# 3-Hydroxy-5-methylphenol 1-O-glucoside

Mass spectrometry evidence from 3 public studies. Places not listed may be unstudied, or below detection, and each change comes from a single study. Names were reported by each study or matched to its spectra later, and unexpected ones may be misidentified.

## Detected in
- fruit (Eriobotrya japonica)	1 study
- fruit (Prunus armeniaca)	1 study

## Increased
- infested gallery phloem vs adjacent uninfested phloem, in phloem of green ash (Fraxinus pennsylvanica) trees infested by emerald ash borer, sampled in a natural forest: 4.8-fold (n=4)